Trypanosoma cruzi Tc00.1047053510507.20 (propanoyl-CoA C-acyltransferase) [Q4D7M6]

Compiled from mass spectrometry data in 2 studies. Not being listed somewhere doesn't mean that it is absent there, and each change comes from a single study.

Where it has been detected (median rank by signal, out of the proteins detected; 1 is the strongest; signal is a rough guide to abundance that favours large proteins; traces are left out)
* cultured cells  rank 210 of 1900 (1 study)
* cultured cells  rank 380 of 1900 (1 study)
* epimastigotes  rank 930 of 7500 (1 study)
* amastigotes  rank 950 of 4700 (1 study)
* trypomastigotes  rank 980 of 3400 (1 study)